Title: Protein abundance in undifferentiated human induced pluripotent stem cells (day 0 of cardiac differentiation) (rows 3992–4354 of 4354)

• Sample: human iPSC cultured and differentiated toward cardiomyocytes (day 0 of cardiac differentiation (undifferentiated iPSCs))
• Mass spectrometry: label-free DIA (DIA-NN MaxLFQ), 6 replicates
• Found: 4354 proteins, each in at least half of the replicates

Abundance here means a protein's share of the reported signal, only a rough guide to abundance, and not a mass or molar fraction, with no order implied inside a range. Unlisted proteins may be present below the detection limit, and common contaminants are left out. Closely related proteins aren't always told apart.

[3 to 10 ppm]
• ACSS2 Acetyl-coenzyme A synthetase, cytoplasmic
• ADA Adenosine deaminase
• AKAP17A A-kinase anchor protein 17A
• ALG2 Alpha-1,3/1,6-mannosyltransferase ALG2
• ALS2 Alsin
• AMDHD2 N-acetylglucosamine-6-phosphate deacetylase
• AP1G2 AP-1 complex subunit gamma-like 2
• ARK2N Protein ARK2N
• AS3MT Arsenite methyltransferase
• ASCC1 Activating signal cointegrator 1 complex subunit 1
• ATE1 Arginyl-tRNA--protein transferase 1
• ATOX1 Copper transport protein ATOX1
• ATP2B4 Plasma membrane calcium-transporting ATPase 4
• ATPAF2 ATP synthase mitochondrial F1 complex assembly factor 2
• AVL9 Late secretory pathway protein AVL9 homolog
• B4GALT4 Beta-1,4-galactosyltransferase 4
• BAIAP2 BAR/IMD domain-containing adapter protein 2
• BCAT2 Branched-chain-amino-acid aminotransferase, mitochondrial
• BIRC5 Baculoviral IAP repeat-containing protein 5
• BLOC1S4 Biogenesis of lysosome-related organelles complex 1 subunit 4
• BNIP1 Vesicle transport protein SEC20
• BRD1 Bromodomain-containing protein 1
• BUD13 BUD13 homolog
• C1orf50 Uncharacterized protein C1orf50
• C2CD5 C2 domain-containing protein 5
• C8orf82 UPF0598 protein C8orf82
• CA2 Carbonic anhydrase 2
• CACTIN Splicing factor Cactin
• CADM1 Cell adhesion molecule 1
• CAT Catalase
• CBFB Core-binding factor subunit beta
• CCDC51 Mitochondrial potassium channel
• CDS2 Phosphatidate cytidylyltransferase 2
• CFAP36 Cilia- and flagella-associated protein 36
• CHGA Chromogranin-A
• CHKA Choline kinase alpha
• CLP1 Polyribonucleotide 5'-hydroxyl-kinase Clp1
• CNOT8 CCR4-NOT transcription complex subunit 8
• COBL Protein cordon-bleu
• COG1 Conserved oligomeric Golgi complex subunit 1
• COG5 Conserved oligomeric Golgi complex subunit 5
• COG7 Conserved oligomeric Golgi complex subunit 7
• COMMD1 COMM domain-containing protein 1
• CPS1 Carbamoyl-phosphate synthase [ammonia], mitochondrial
• CWF19L2 CWF19-like protein 2
• DCP1A mRNA-decapping enzyme 1A
• DCTN6 Dynactin subunit 6
• DDR1 Epithelial discoidin domain-containing receptor 1
• DEPDC1B DEP domain-containing protein 1B
• DHX33 ATP-dependent RNA helicase DHX33
• DPH1 2-(3-amino-3-carboxypropyl)histidine synthase subunit 1
• DST Dystonin
• EEF2K Eukaryotic elongation factor 2 kinase
• EI24 Etoposide-induced protein 2.4 homolog
• EP400 E1A-binding protein p400
• EPB41L3 Band 4.1-like protein 3
• EPN2 Epsin-2
• ERICH1 Glutamate-rich protein 1
• EXOC8 Exocyst complex component 8
• EXT2 Exostosin-2
• FGD4 FYVE, RhoGEF and PH domain-containing protein 4
• FN3KRP Ketosamine-3-kinase
• FRAS1 Extracellular matrix organizing protein FRAS1
• FREM2 FRAS1-related extracellular matrix protein 2
• FTSJ1 tRNA (cytidine(32)/guanosine(34)-2'-O)-methyltransferase
• GALT Galactose-1-phosphate uridylyltransferase
• GAN Gigaxonin
• GET1 Guided entry of tail-anchored proteins factor 1
• GIGYF1 GRB10-interacting GYF protein 1
• GPALPP1 GPALPP motifs-containing protein 1
• GPC2 Glypican-2
• GRPEL2 GrpE protein homolog 2, mitochondrial
• GSTCD Glutathione S-transferase C-terminal domain-containing protein
• GSTT2/GSTT2B Glutathione S-transferase theta-2
• GTF2H4 General transcription factor IIH subunit 4
• GUK1 Guanylate kinase
• HAUS1 HAUS augmin-like complex subunit 1
• HAUS7 HAUS augmin-like complex subunit 7
• HAUS8 HAUS augmin-like complex subunit 8
• HEATR6 HEAT repeat-containing protein 6
• HERC2 E3 ubiquitin-protein ligase HERC2
• HLTF Helicase-like transcription factor
• HOMER3 Homer protein homolog 3
• HTRA2 Serine protease HTRA2, mitochondrial
• IMPDH1 Inosine-5'-monophosphate dehydrogenase 1
• INIP SOSS complex subunit C
• INTS14 Integrator complex subunit 14
• INTS8 Integrator complex subunit 8
• KATNB1 Katanin p80 WD40 repeat-containing subunit B1
• KIF14 Kinesin-like protein KIF14
• KLC4 Kinesin light chain 4
• KLHL9/KLHL13 Kelch-like protein 9
• KPNA1 Importin subunit alpha-5
• LPCAT4 Lysophospholipid acyltransferase LPCAT4
• LRATD2 Protein LRATD2
• LRRC8A Volume-regulated anion channel subunit LRRC8A
• LRRFIP2 Leucine-rich repeat flightless-interacting protein 2
• MAGED4 Melanoma-associated antigen D4
• MALSU1 Mitochondrial assembly of ribosomal large subunit protein 1
• MAP3K4 Mitogen-activated protein kinase kinase kinase 4
• MAT1A S-adenosylmethionine synthase isoform type-1
• MAU2 MAU2 chromatid cohesion factor homolog
• METTL26 Methyltransferase-like 26
• MICOS13 MICOS complex subunit MIC13
• MICU2 Calcium uptake protein 2, mitochondrial
• MMTAG2 Multiple myeloma tumor-associated protein 2
• MOCS3 Adenylyltransferase and sulfurtransferase MOCS3
• MPDZ Multiple PDZ domain protein
• MPZL1 Myelin protein zero-like protein 1
• MRM3 rRNA methyltransferase 3, mitochondrial
• MRPL48 Large ribosomal subunit protein mL48
• MTM1 Myotubularin
• NAGLU Alpha-N-acetylglucosaminidase
• NBEA Neurobeachin
• NDUFB7 NADH dehydrogenase [ubiquinone] 1 beta subcomplex subunit 7
• NEK9 Serine/threonine-protein kinase Nek9
• NEPRO Nucleolus and neural progenitor protein
• NRBF2 Nuclear receptor-binding factor 2
• NSD3 Histone-lysine N-methyltransferase NSD3
• NSMCE1 Non-structural maintenance of chromosomes element 1 homolog
• NSMCE2 E3 SUMO-protein ligase NSE2
• NT5C3A Cytosolic 5'-nucleotidase 3A
• P3H4 Endoplasmic reticulum protein SC65
• P4HA2 Prolyl 4-hydroxylase subunit alpha-2
• PAN3 PAN2-PAN3 deadenylation complex subunit PAN3
• PAXIP1 PAX-interacting protein 1
• PI4K2A Phosphatidylinositol 4-kinase type 2-alpha
• PIAS4 E3 SUMO-protein ligase PIAS4
• PIMREG Protein PIMREG
• PIP4K2C Phosphatidylinositol 5-phosphate 4-kinase type-2 gamma
• PJA2 E3 ubiquitin-protein ligase Praja-2
• PKIG cAMP-dependent protein kinase inhibitor gamma
• PKP4 Plakophilin-4
• PLEKHG3 Pleckstrin homology domain-containing family G member 3
• PLOD2 Procollagen-lysine,2-oxoglutarate 5-dioxygenase 2
• PLXNB2 Plexin-B2
• PMEL Melanocyte protein PMEL
• POGLUT1 Protein O-glucosyltransferase 1
• POLE3 DNA polymerase epsilon subunit 3
• POLR3D DNA-directed RNA polymerase III subunit RPC4
• PPIL2 RING-type E3 ubiquitin-protein ligase PPIL2
• PROM1 Prominin-1
• PRR12 Proline-rich protein 12
• PRXL2B Prostamide/prostaglandin F synthase
• PTPRS Receptor-type tyrosine-protein phosphatase S
• PWWP2A PWWP domain-containing protein 2A
• QPCTL Glutaminyl-peptide cyclotransferase-like protein
• RAD18 E3 ubiquitin-protein ligase RAD18
• RAP1GAP2 Rap1 GTPase-activating protein 2
• RAPGEF6/RAPGEF2 Rap guanine nucleotide exchange factor 6
• RBM38 RNA-binding protein 38
• RBM45 RNA-binding protein 45
• RBM47 RNA-binding protein 47
• REPIN1 DNA-binding protein REPIN1
• RERE Arginine-glutamic acid dipeptide repeats protein
• ROBO1 Roundabout homolog 1
• RPAP2 Putative RNA polymerase II subunit B1 CTD phosphatase RPAP2
• RPF1 Ribosome production factor 1
• RRP8 Ribosomal RNA-processing protein 8
• RYBP RING1 and YY1-binding protein
• SDR39U1 Epimerase family protein SDR39U1
• SELENOO Protein adenylyltransferase SelO, mitochondrial
• SEPTIN3 Neuronal-specific septin-3
• SETD1A Histone-lysine N-methyltransferase SETD1A
• SINHCAF SIN3-HDAC complex-associated factor
• SIPA1L1 Signal-induced proliferation-associated 1-like protein 1
• SLC25A21 Mitochondrial 2-oxodicarboxylate carrier
• SLC27A4 Long-chain fatty acid transport protein 4
• SLC4A2 Anion exchange protein 2
• SLC6A8 Sodium- and chloride-dependent creatine transporter 1
• SLU7 Pre-mRNA-splicing factor SLU7
• SMAD1 Mothers against decapentaplegic homolog 1
• SMG7 Nonsense-mediated mRNA decay factor SMG7
• SMYD3 Histone-lysine N-methyltransferase SMYD3
• SNUPN Snurportin-1
• SP3 Transcription factor Sp3
• SPAG5 Sperm-associated antigen 5
• SPATS2 Spermatogenesis-associated serine-rich protein 2
• SPDL1 Protein Spindly
• SPG21 Maspardin
• SRGAP2/SRGAP2C/SRGAP2B SLIT-ROBO Rho GTPase-activating protein 2
• SULT1A1/SULT1A2 Sulfotransferase 1A1
• SYNRG Synergin gamma
• SYT6 Synaptotagmin-6
• TAF4 Transcription initiation factor TFIID subunit 4
• TAF8 Transcription initiation factor TFIID subunit 8
• TBC1D24 TBC1 domain family member 24
• TBC1D5 TBC1 domain family member 5
• TDRKH Tudor and KH domain-containing protein
• TEAD4 Transcriptional enhancer factor TEF-3
• TERF1 Telomeric repeat-binding factor 1
• TERF2 Telomeric repeat-binding factor 2
• TERF2IP Telomeric repeat-binding factor 2-interacting protein 1
• TIPIN TIMELESS-interacting protein
• TLN2 Talin-2
• TNRC6B Trinucleotide repeat-containing gene 6B protein
• TONSL Tonsoku-like protein
• TRIM22 E3 ubiquitin-protein ligase TRIM22
• TRIM65 E3 ubiquitin-protein ligase TRIM65
• TRIOBP TRIO and F-actin-binding protein
• TTC9 Tetratricopeptide repeat protein 9A
• UBAC1 Ubiquitin-associated domain-containing protein 1
• UBE2E2 Ubiquitin-conjugating enzyme E2 E2
• UBE2G2 Ubiquitin-conjugating enzyme E2 G2
• UBR1 E3 ubiquitin-protein ligase UBR1
• USP36 Ubiquitin carboxyl-terminal hydrolase 36
• UXS1 UDP-glucuronic acid decarboxylase 1
• VAMP4 Vesicle-associated membrane protein 4
• VPS37A Vacuolar protein sorting-associated protein 37A
• WAC WW domain-containing adapter protein with coiled-coil
• WARS2 Tryptophan--tRNA ligase, mitochondrial
• WDR62 WD repeat-containing protein 62
• WRN Bifunctional 3'-5' exonuclease/ATP-dependent helicase WRN
• YIF1B Protein YIF1B
• ZNF346 Zinc finger protein 346
• ZNF609 Zinc finger protein 609
• ZWINT Outer kinetochore KNL1 complex subunit ZWINT

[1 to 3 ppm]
• ADGRL2 Adhesion G protein-coupled receptor L2
• ADK Adenosine kinase
• ADNP2 Activity-dependent neuroprotector homeobox protein 2
• AEBP1 Adipocyte enhancer-binding protein 1
• AHCYL2 Adenosylhomocysteinase 3
• AJUBA LIM domain-containing protein ajuba
• ANAPC5 Anaphase-promoting complex subunit 5
• ANKLE2 Ankyrin repeat and LEM domain-containing protein 2
• ARFGAP3 ADP-ribosylation factor GTPase-activating protein 3
• ARHGAP19 Rho GTPase-activating protein 19
• ARL14EP ARL14 effector protein
• ATG9A Autophagy-related protein 9A
• BTBD2 BTB/POZ domain-containing protein 2
• C19orf25 UPF0449 protein C19orf25
• CACNA2D1 Voltage-dependent calcium channel subunit alpha-2/delta-1
• CACNA2D2 Voltage-dependent calcium channel subunit alpha-2/delta-2
• CCDC88A Girdin
• CDC7 Cell division cycle 7-related protein kinase
• CEP131 Centrosomal protein of 131 kDa
• CHN1 N-chimaerin
• CLK2 Dual specificity protein kinase CLK2
• COQ9 Ubiquinone biosynthesis protein COQ9, mitochondrial
• CREBBP CREB-binding protein
• CYTH2 Cytohesin-2
• DCP1B mRNA-decapping enzyme 1B
• DDX31 ATP-dependent DNA helicase DDX31
• DGKZ Diacylglycerol kinase zeta
• DIAPH3 Protein diaphanous homolog 3
• DMXL1 DmX-like protein 1
• DUS3L tRNA-dihydrouridine(47) synthase [NAD(P)(+)]-like
• DUSP12 Dual specificity protein phosphatase 12
• EAPP E2F-associated phosphoprotein
• ECSIT Evolutionarily conserved signaling intermediate in Toll pathway, mitochondrial
• ECT2 Protein ECT2
• EDRF1 Erythroid differentiation-related factor 1
• EHBP1 EH domain-binding protein 1
• ESS2 Splicing factor ESS-2 homolog
• FKBP15 FK506-binding protein 15
• FMR1 Fragile X messenger ribonucleoprotein 1
• FRYL Protein furry homolog-like
• FUCA1 Tissue alpha-L-fucosidase
• GNPAT Dihydroxyacetone phosphate acyltransferase
• GPC6 Glypican-6
• GPRC5C G-protein coupled receptor family C group 5 member C
• GRHL2 Grainyhead-like protein 2 homolog
• GTPBP8 GTP-binding protein 8
• GUF1 Translation factor GUF1, mitochondrial
• HAUS5 HAUS augmin-like complex subunit 5
• HEATR5B HEAT repeat-containing protein 5B
• HERC5 E3 ISG15--protein ligase HERC5
• HMG20A High mobility group protein 20A
• HMGXB4 HMG domain-containing protein 4
• HOOK3 Protein Hook homolog 3
• HSPA4L Heat shock 70 kDa protein 4L
• ISCA1 Iron-sulfur cluster assembly 1 homolog, mitochondrial
• ITPR2 Inositol 1,4,5-trisphosphate-gated calcium channel ITPR2
• KCTD12 BTB/POZ domain-containing protein KCTD12
• KDM6A Lysine-specific demethylase 6A
• LONP2 Lon protease homolog 2, peroxisomal
• LRCH2 Leucine-rich repeat and calponin homology domain-containing protein 2
• METTL15 12S rRNA N(4)-cytidine methyltransferase METTL15
• MKLN1 Muskelin
• MPHOSPH6 M-phase phosphoprotein 6
• MRPS24 Small ribosomal subunit protein uS3m
• MTERF3 Transcription termination factor 3, mitochondrial
• MTR Methionine synthase
• MXRA7 Matrix-remodeling-associated protein 7
• NADSYN1 Glutamine-dependent NAD(+) synthetase
• NCOR2 Nuclear receptor corepressor 2
• NENF Neudesin
• NF1 Neurofibromin
• NOTCH3 Neurogenic locus notch homolog protein 3
• NR2F6 Nuclear receptor subfamily 2 group F member 6
• NUB1 NEDD8 ultimate buster 1
• OSBPL1A Oxysterol-binding protein-related protein 1
• PEX3 Peroxisomal biogenesis factor 3
• PIP4K2B Phosphatidylinositol 5-phosphate 4-kinase type-2 beta
• PLCD1 1-phosphatidylinositol 4,5-bisphosphate phosphodiesterase delta-1
• PPP1R18 Phostensin
• PPP1R21 Protein phosphatase 1 regulatory subunit 21
• PTAR1 Protein prenyltransferase alpha subunit repeat-containing protein 1
• PYGO2 Pygopus homolog 2
• RAD54L2 Helicase ARIP4
• RINT1 RAD50-interacting protein 1
• RPL36A Large ribosomal subunit protein eL42
• SKP2 S-phase kinase-associated protein 2
• SLAIN2 SLAIN motif-containing protein 2
• SLC19A1 Reduced folate transporter
• SLC7A8 Large neutral amino acids transporter small subunit 2
• SMG1 Serine/threonine-protein kinase SMG1
• SPEN Msx2-interacting protein
• SPINDOC Spindlin interactor and repressor of chromatin-binding protein
• SRC Proto-oncogene tyrosine-protein kinase Src
• STAT2 Signal transducer and activator of transcription 2
• STXBP4 Syntaxin-binding protein 4
• SYN1 Synapsin-1
• TAF5 Transcription initiation factor TFIID subunit 5
• TBK1 Serine/threonine-protein kinase TBK1
• TFAP4 Transcription factor AP-4
• THADA tRNA (32-2'-O)-methyltransferase regulator THADA
• TLK2 Serine/threonine-protein kinase tousled-like 2
• TMEM14C Transmembrane protein 14C
• TMF1 TATA element modulatory factor
• TMX4 Thioredoxin-related transmembrane protein 4
• TPBG Trophoblast glycoprotein
• TRIM27 Zinc finger protein RFP
• TRIM56 E3 ubiquitin-protein ligase TRIM56
• TRIP11 Thyroid receptor-interacting protein 11
• TUT7 Terminal uridylyltransferase 7
• UBXN6 UBX domain-containing protein 6
• UNC13B Protein unc-13 homolog B
• USP13 Ubiquitin carboxyl-terminal hydrolase 13
• USP4 Ubiquitin carboxyl-terminal hydrolase 4
• VPS13C Intermembrane lipid transfer protein VPS13C
• VPS39 Vam6/Vps39-like protein
• VWA1 von Willebrand factor A domain-containing protein 1
• VWA8 von Willebrand factor A domain-containing protein 8
• WDR41 WD repeat-containing protein 41
• WDR45 WD repeat domain phosphoinositide-interacting protein 4
• WEE1 Wee1-like protein kinase
• WWP2 NEDD4-like E3 ubiquitin-protein ligase WWP2
• ZGPAT Zinc finger CCCH-type with G patch domain-containing protein
• ZHX2 Zinc fingers and homeoboxes protein 2
• ZMYM1 Zinc finger MYM-type protein 1
• ZNF384 Zinc finger protein 384

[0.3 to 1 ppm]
• AP4S1 AP-4 complex subunit sigma-1
• ARFGEF3 Brefeldin A-inhibited guanine nucleotide-exchange protein 3
• C17orf75 Protein Njmu-R1
• CCNT2 Cyclin-T2
• EHD2 EH domain-containing protein 2
• ERVK3-1 Endogenous retrovirus group K3 member 1
• GIT2 ARF GTPase-activating protein GIT2
• IFT74 Intraflagellar transport protein 74 homolog
• KIF13B Kinesin-like protein KIF13B
• LRSAM1 E3 ubiquitin-protein ligase LRSAM1
• NEO1 Neogenin
• NSUN6 tRNA (cytosine(72)-C(5))-methyltransferase NSUN6
• PPP1R12C Protein phosphatase 1 regulatory subunit 12C
• RABEP1 Rab GTPase-binding effector protein 1
• SETD2 Histone-lysine N-methyltransferase SETD2
• SLC12A7 Solute carrier family 12 member 7
• TSC1 Hamartin
• TSC2 Tuberin
• ZBTB9 Zinc finger and BTB domain-containing protein 9
• ZNF511 Zinc finger protein 511
• ZNF579 Zinc finger protein 579